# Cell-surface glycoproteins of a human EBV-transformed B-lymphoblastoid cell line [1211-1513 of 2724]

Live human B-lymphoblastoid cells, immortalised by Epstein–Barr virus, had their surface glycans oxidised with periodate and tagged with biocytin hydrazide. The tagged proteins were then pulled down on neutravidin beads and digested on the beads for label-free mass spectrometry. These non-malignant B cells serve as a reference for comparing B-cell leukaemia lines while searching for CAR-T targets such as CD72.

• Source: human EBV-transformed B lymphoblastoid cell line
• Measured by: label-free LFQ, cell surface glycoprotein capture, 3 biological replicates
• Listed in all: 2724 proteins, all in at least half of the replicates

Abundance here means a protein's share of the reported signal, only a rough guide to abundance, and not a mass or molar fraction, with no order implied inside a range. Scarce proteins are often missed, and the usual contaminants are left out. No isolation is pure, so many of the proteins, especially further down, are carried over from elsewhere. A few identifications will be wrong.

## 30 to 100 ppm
AARS1; ABCC5; ABCF1; ACAA1; ACAD9; ACADVL; ACIN1; ACP2; ACSL4; ADAM22; ADAM8; AK2; AKAP8L; ALG1; ANKH; ANKRD44; ANXA7; AP1M1; ARCN1; ARFGEF1; ARHGAP45; ARID1A; ATIC.
ATP11A; ATP5PD; ATP6AP1; ATP6V0A1; ATP6V0A2; ATXN10; AUP1; AURKB; B3GAT3; BCS1L; BRD4; BTN3A1; CACYBP; CARM1; CD320; CD4; CD79A; CD79B; CD93; CDK6; CENPV; CHCHD3; CLIC1.
CMKLR1; CNNM2; CNP; COLGALT1; COMT; COPG2; COX7A2; CPSF3; CPSF7; CRIP1; CSF1; CSNK2A3/CSNK2A1; CTBP2; CTCF; CXADR; DBN1; DCK; DDR1; DDR2; DDX20; DDX23; DDX28; DDX52.
DHX30; DHX37; EARS2; ECHDC1; ECHS1; EDC4; EEF1E1; EFHD2; EFR3A; EIF2B4; EIF2S2; EIF4G1; EIF5B; ELAC2; ELOVL5; ERP29; ETHE1; FCMR; FMNL1; FXR1; G3BP1; G6PD; GALK1.
GEMIN4; GK/GK3; GNAS; GNB2; GOLM1; GPR55; GPX1; GRB2; GRWD1; HADH; HAX1; HCLS1; HDAC2; HELLS; HIBCH; HMGB1; HMOX2; HNRNPAB; HNRNPDL; HNRNPH2; HNRNPH3; IDI1; IFITM3/IFITM1.
IFNAR2; ILVBL; IPO4; IPO9; IRAG2; JAM2; KIF2A; KRT87P; LARP1; LAX1; LIG3; LRRC8B; LUC7L3; LYN; MAN1A1; MGAT1; MGRN1; MICOS13; MILR1; MLEC; MLH1; MRPL19; MRPL21.
MRPL22; MRPL23; MRPL28; MRPL41; MRPL49; MRPL50; MRPL58; MRPS15; MRPS16; MRPS23; MRPS24; MRPS31; MT-ND4; MTA1; MTDH; MTREX; MYCBP2; NBAS; NCAPG; NDC1; NDUFA2; NDUFAB1; NDUFB5.
NDUFB9; NDUFS4; NDUFS7; NIPSNAP2; NKRF; NOB1; NOLC1; NOP53; NSA2; NSF; NTPCR; NUBP2; NUP153; OAS2; OCLN; OTUB1; OXSR1; P2RX7; P4HA1; PABPC4; PARK7; PGD; PIGK.
PIGT; PIK3R4; PLCG2; POLD1; POLDIP2; POLRMT; POR; PPP2R2A; PPP2R5D; PRDX2; PRNP; PRORP; PRPF31; PRPSAP2; PSMD1; PSMD13; PSMD14; PSMD6; PSME1; PTCD2; PTPN2; PVR; PYGB.
RAB10; RAB1A; RAB34; RAB3GAP2; RAC1; RCN2; RECQL; RELL1; RER1; RFC2; RFC3; RIC8A; RIOX1; RPA1; RPL35; RPS25; RPS29; RSRC1; SAFB; SAR1A; SCO1; SEC16A; SEC23B.
SEC23IP; SEC24C; SEC63; SELL; SERBP1; SF3A1; SF3A2; SF3B5; SFXN2; SKIC2; SKIC3; SLC15A4; SLC19A2; SLC20A2; SLC25A19; SLC25A22; SLC39A8; SLC52A2; SMAGP; SNRNP40; SNRPA1; SNRPF; SNU13.
SNX2; SPTLC2; SQSTM1; SRP14; SRP9; SRSF3; STAG2; STIP1; STK4; STRBP; SUB1; SUGP2; SUN1; TAGLN2; TBRG4; TELO2; TES; TGFBR1; THY1; TIMM29; TMCO1; TMEM97; TNFRSF14.
TNFRSF4; TNFSF14; TOR1AIP1; TPP2; TRABD; TRAM1; TRIM25; TSPAN15; TUBB4A; TUBGCP2; UBTF; UQCR10; UQCRQ; UTP18; VAPA; VAV2; VIRMA; VLDLR; VPS4B; WDR1; YARS1; YTHDF2; YWHAE.
YWHAG; YY1; ZFR; ZNF207.